Cer with a 24:0 acyl chain

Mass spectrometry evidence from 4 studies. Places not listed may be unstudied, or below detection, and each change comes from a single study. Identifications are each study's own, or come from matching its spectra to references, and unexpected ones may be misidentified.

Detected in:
- blood plasma (Homo sapiens)	1 study
- epididymal adipose tissue (Mus musculus)	1 study
- cerebral cortex (Mus musculus)	1 study
- liver (Mus musculus)	1 study
- skeletal muscle (Mus musculus)	1 study
- entorhinal cortex (Mus musculus)	1 study
- primary visual cortex (Mus musculus)	1 study